sepF – Cell division protein SepF, Bacillus subtilis

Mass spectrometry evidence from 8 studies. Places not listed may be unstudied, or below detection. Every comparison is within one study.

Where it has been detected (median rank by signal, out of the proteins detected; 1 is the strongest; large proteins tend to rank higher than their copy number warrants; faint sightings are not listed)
• cultured cells — rank 480 of 1700 (7 studies, 400 to 620)
• pellicle biofilm — rank 790 of 2500 (1 study)

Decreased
• Bacillus subtilis PY79 wild-type cells | 3% ethanol (60 min) vs untreated | 1.8-fold (n=3)
• Bacillus subtilis PY79 cells with clean deletion of rsbRA-rsbS and all other stressosome components | 3% ethanol (60 min) vs untreated, in stressosome deletion strain | 1.9-fold (n=3)
• Bacillus subtilis PY79 cells with stop codons in rsbRA and rsbS and deletion of other stressosome components | 3% ethanol (60 min) vs untreated, in rsbRA/rsbS stop-codon strain | 2.1-fold (n=3)